Mus musculus Nkrf – NF-kappa-B-repressing factor

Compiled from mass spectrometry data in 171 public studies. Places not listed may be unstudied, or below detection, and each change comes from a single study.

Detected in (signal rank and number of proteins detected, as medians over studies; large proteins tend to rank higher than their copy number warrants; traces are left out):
* ML-1 cells — rank 1200 of 7000 (1 study)
* MH22a cells — rank 1200 of 6300 (1 study)
* lymph node T cells — rank 1300 of 7000 (1 study)
* Th17 cells — rank 1400 of 6000 (1 study)
* forebrain excitatory neurons — rank 1500 of 4700 (1 study)
* Th2 cells — rank 1900 of 7200 (2 studies, 1100 to 2600)
* spermatogonia — rank 1800 of 5900 (2 studies, 830 to 2800)
* B16-F10 cells — rank 2000 of 7400 (1 study)
* N9 microglia — rank 1900 of 6300 (1 study)
* femur — rank 1900 of 6200 (1 study)
* LLC cells — rank 1900 of 5500 (1 study)
* NSC-34 cells — rank 2000 of 6300 (1 study)
* forearm bone — rank 2100 of 6400 (1 study)
* pelvis — rank 2100 of 6100 (1 study)
* E0771 cells — rank 2200 of 6000 (1 study)
* blood progenitor cells — rank 2600 of 8300 (1 study)
* activated CD4+ T cells — rank 2000 of 4600 (2 studies)
* Ba/F3 cells — rank 2200 of 5300 (2 studies, 1900 to 2500)
* CD8+ T cells — rank 2600 of 6800 (9 studies, middle half 2400 to 3200)
* B cells — rank 2700 of 7200 (2 studies, 800 to 4600)
* activated B cells — rank 2900 of 7800 (2 studies, 2800 to 3100)
* colon epithelium (Mus musculus with Citrobacter rodentium) — rank 2700 of 6300 (1 study)
* IMG microglial cells — rank 3000 of 7700 (2 studies, 2900 to 3100)
* embryonic stem cells — rank 2400 of 5100 (18 studies, middle half 2300 to 3100)
* spinal cord stem cell cultures — rank 2400 of 4900 (1 study)
* immortalized bone marrow-derived macrophages — rank 2600 of 5700 (2 studies, 2100 to 3100)
* glomeruli — rank 3500 of 9700 (1 study)
* embryo — rank 2600 of 5400 (2 studies, 1700 to 3500)
* cortical astrocytes — rank 3000 of 6500 (1 study)
* spinal cord neural stem cells — rank 2800 of 5400 (1 study)
* anterior presomitic mesoderm — rank 3300 of 7500 (1 study)
* embryo head — rank 3300 of 7400 (1 study)
* posterior presomitic mesoderm — rank 3300 of 7400 (1 study)
* B16 cells — rank 2900 of 5600 (1 study)
* naive CD4+ T cells — rank 2500 of 4200 (2 studies)
* striatum — rank 3600 of 8800 (1 study)
* cortical neurons (Mus musculus with West Nile virus) — rank 2700 of 4800 (1 study)
* kidney medullary cells — rank 2500 of 4200 (1 study)
* J774A.1 cells — rank 3000 of 5900 (1 study)
* pluripotent stem cells — rank 3300 of 7000 (1 study)
* CGR8 cells — rank 3100 of 6000 (1 study)
* Neuro-2a cells — rank 3400 of 7200 (2 studies, 2300 to 4400)
* NIH-3T3 cells — rank 3300 of 6800 (3 studies, 1900 to 3400)
* retinal progenitor cells — rank 2800 of 4700 (1 study)
* liver — rank 3700 of 8600 (3 studies, 2800 to 4400)
* spinal cord — rank 3400 of 6900 (1 study)
* hematopoietic progenitor cells — rank 3300 of 6600 (1 study)
* C2C12 cells — rank 3200 of 6100 (2 studies, 1300 to 5000)
* colon epithelial cells — rank 3500 of 7300 (2 studies, 2500 to 4500)
* BMA3.1A7 cells — rank 3100 of 5500 (1 study)
* embryonic fibroblasts — rank 3400 of 6600 (10 studies, middle half 2300 to 4400)
* cortical neurons — rank 3100 of 5800 (6 studies, 2100 to 3800)
* small intestine — rank 3500 of 6900 (1 study)
* soleus muscle — rank 2900 of 4800 (1 study)
* preCFU-E bone marrow progenitors — rank 2800 of 4400 (1 study)
* somites — rank 3700 of 7500 (1 study)
* pancreas — rank 3800 of 7900 (1 study)
* pericytes — rank 3000 of 5000 (1 study)
* brain — rank 3700 of 7300 (6 studies, 560 to 4500)
* T cells — rank 3500 of 6800 (2 studies, 3300 to 3800)
* fibroblasts — rank 3500 of 6400 (2 studies, 3100 to 3800)
* cancer-associated fibroblasts — rank 3300 of 5500 (1 study)
* naive CD8+ T cells — rank 3100 of 4700 (2 studies, 2700 to 3500)
* paw skin — rank 3800 of 6900 (2 studies, 3400 to 4100)
* BV-2 cells — rank 3600 of 6200 (3 studies, 3300 to 3700)
* cytotoxic T cells — rank 3800 of 6700 (4 studies, 3300 to 4300)
* spermatocytes — rank 3900 of 7000 (1 study)
* pancreatic cancer organoids — rank 3300 of 5100 (1 study)
* hepatoma cells — rank 4300 of 8600 (1 study)
* cerebral cortex — rank 4000 of 7200 (3 studies, 3400 to 4600)
* cerebellum — rank 3700 of 6000 (1 study)
* neuroblastoma tumor — rank 4400 of 8200 (2 studies, 4300 to 4400)
* head — rank 3700 of 5800 (1 study)
* tenocytes — rank 3800 of 6200 (1 study)
* CD4+ T cells — rank 4100 of 7100 (5 studies, 2800 to 4600)
* testis — rank 4600 of 8900 (2 studies)
* small cell lung cancer cells — rank 3700 of 5700 (1 study)
* RAW264.7 cells — rank 3600 of 5300 (3 studies, 2900 to 3900)
* astrocytes — rank 3900 of 6200 (1 study)
* retina — rank 3600 of 5100 (2 studies, 3100 to 4000)
* hepatocytes — rank 4400 of 7700 (2 studies, 3600 to 5300)
* kidney — rank 4700 of 8700 (2 studies, 4400 to 5000)
* thymus — rank 4500 of 8000 (1 study)
* gastruloids — rank 3800 of 5500 (1 study)
* MutuDC cells — rank 4100 of 6400 (1 study)
* Hepa 1-6 cells — rank 4600 of 7800 (1 study)
* bone marrow-derived macrophages — rank 4200 of 6500 (3 studies, 960 to 4700)
* podocytes — rank 4500 of 7400 (1 study)
* dorsal root ganglion — rank 5100 of 8800 (2 studies, 4500 to 5800)
* hippocampus — rank 4800 of 7500 (4 studies, 3500 to 5300)
* muscle stem cells — rank 4600 of 6900 (1 study)
* microglia — rank 4800 of 7400 (1 study)
* mast cells — rank 4600 of 6600 (1 study)
* spinal cord macrophages — rank 5300 of 8400 (1 study)
* intestinal epithelial cells — rank 5000 of 7300 (1 study)
* thalamus — rank 5500 of 8800 (1 study)
* primary neurons — rank 5700 of 9200 (1 study)

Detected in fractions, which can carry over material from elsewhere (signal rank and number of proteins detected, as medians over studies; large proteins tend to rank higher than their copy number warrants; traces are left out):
* forebrain excitatory neurons, nucleus — rank 320 of 2100 (1 study)
* embryonic stem cells, chromatin — rank 740 of 4200 (3 studies, 490 to 1400)
* pluripotent stem cells, chromatin — rank 900 of 5600 (1 study)
* embryonic stem cells, nucleus — rank 1200 of 4900 (2 studies, 750 to 1600)
* brown adipose tissue, mitochondria — rank 1200 of 4300 (1 study)

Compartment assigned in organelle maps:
* nucleus, non-chromatin — E14TG2a cells

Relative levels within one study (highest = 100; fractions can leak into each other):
* BV-2 cells 100, microglia 16, cultured microglia 1
* fractions of neural stem cells: nucleus 100, whole 28, cytosol 23

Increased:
* 8-cell embryo vs 4-cell embryo, in mouse oocytes and preimplantation embryos: 5.4x (n=3)
* LPS + IL-4 stimulation vs naive, in primary B cells from mouse lymph nodes, activated in culture: 18x (n=3)
* activated vs naive, in primary B cells from mouse lymph nodes: 8x (n=3)
* LPS and IL-4 (24 h) vs naive, in CD19+ B cells sorted from lymph nodes of adult C57BL/6 mice: 5.1x (n=3)
* anti-CD40 (40 h) vs naive, in B cells purified from lymph nodes of adult C57BL/6 mice: 3.7x (n=3)
* anti-CD40 + IL-4 (40 h) vs naive, in B cells purified from lymph nodes of adult C57BL/6 mice: 9.7x (n=3)
* anti-IgM (40 h) vs naive, in B cells purified from lymph nodes of adult C57BL/6 mice: 7x (n=3)
* anti-IgM + anti-CD40 (40 h) vs naive, in B cells purified from lymph nodes of adult C57BL/6 mice: 9.4x (n=3); this study has 2 more such comparisons
* CD3/CD28 stimulation for 48 h vs not stimulated, Foxk1 knockout, in CD8+ T cells from wild-type mice: 1.9x (n=4)
* wild-type C. rodentium-attached cells (6 dpi) vs uninfected, in EpCAM+ colonic epithelial cells sorted from distal colon of C57BL/6 mice: 1.6x (n=3)
* CRM12 C. rodentium-attached cells (6 dpi) vs uninfected, in EpCAM+ colonic epithelial cells sorted from distal colon of C57BL/6 mice: 1.6x (n=3)
* CYLD-deficient vs wild-type, day 4 of reprogramming, in mouse embryonic fibroblasts and early iPSC colonies during reprogramming with Yamanaka factors: 1.7x (n=3)
* day 3 vs day 0 of reprogramming, wild-type, in mouse embryonic fibroblasts and early iPSC colonies during reprogramming with Yamanaka factors: 2.5x (n=3)
* day 3 vs day 0 of reprogramming, CYLD-deficient, in mouse embryonic fibroblasts and early iPSC colonies during reprogramming with Yamanaka factors: 2x (n=3)
* serum/LIF steady state vs 2iL ground state, in mouse E14Tg2a embryonic stem cells: 2.4x (n=3)
* 48 h vs 0 h, in mouse embryonic stem cell-derived gastruloids: 1.5x (n=3)
* 72 h vs 0 h, in mouse embryonic stem cell-derived gastruloids: 1.5x (n=3)
* wild-type Citrobacter rodentium infection vs uninfected, in intestinal epithelial cells isolated from the colon of mice: 1.9x (n=2)
* osmotic stress (sucrose 450 mosm/L, 24 h) vs control medium, both mock transfected, in mouse embryonic fibroblast (MEF) cells: 1.6x (n=5)

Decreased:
* Myc knockout vs control, in splenic follicular B cells from mice, sorted and activated in culture with anti-IgM and IL-4 for 24 h: 1.9x (n=3)
* 4 weeks vs 1 week of age, in brain of C57BL/6J mice: 2.2x (n=9)
* C. rodentium-attached vs non-attached cells, wild-type infection at 6 dpi, in EpCAM+ colonic epithelial cells sorted from distal colon of C57BL/6 mice: 1.6x (n=3)
* C. rodentium-attached vs non-attached cells, CRM12 infection at 6 dpi, in EpCAM+ colonic epithelial cells sorted from distal colon of C57BL/6 mice: 1.4x (n=3)
* XO vs XX wild type, in female 1.8 XX mouse embryonic stem cells: 1.9x (n=6)
* 2i + LIF medium vs serum + LIF medium, in chromatin purified by SPACE from 46C mouse embryonic stem cells: 2x (n=2)
* differentiated enterocyte-like state (Wnt inhibition with IWP-2) vs crypt-like state (Wnt stimulation with CHIR99021), in mini-gut organoids grown from mouse Lgr5+ intestinal stem cells in Matrigel: 2.6x (n=3)
* differentiated (Wnt inhibition, IWP-2) vs crypt-like (Wnt stimulation, CHIR99021), in mini-gut organoids grown in Matrigel from mouse Lgr5+ intestinal stem cells: 2.6x (n=3)
* IgE and IL-33 vs untreated, in cultured primary mouse mast cells: 2.1x (n=4)
* IL-4 and IL-33 vs untreated, in cultured primary mouse mast cells: 1.6x (n=4)
* IgE, IL-4 and IL-33 vs untreated, in cultured primary mouse mast cells: 1.8x (n=4)
* early pachytene vs zygotene spermatocytes, in sorted male germ cells from mouse testis: 1.9x (n=3)

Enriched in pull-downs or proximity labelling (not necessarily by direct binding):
* FUS pull-down vs control pull-down, in affinity pull-downs from cultured mouse cells: quantified only in FUS bait (n=4)

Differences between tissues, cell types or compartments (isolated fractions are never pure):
* kidney vs brain, in Mus musculus: 1.3x lower (n=2)
* lung vs liver, ZT7, in Mus musculus nuclear extract: quantified only in Liver ZT7 (n=3)
* nucleus vs whole cell input, in mouse neural stem cells: 3.6x higher (n=4)
* nucleus vs cytosol, in mouse neural stem cells: 4.4x higher (n=4)

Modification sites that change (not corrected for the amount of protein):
* S426 phosphorylation (Q8BY02): JAK2 V617F vs wild-type JAK2, both untreated, in mouse Ba/F3 pro-B cells expressing JAK2: 2.4x lower (n=4)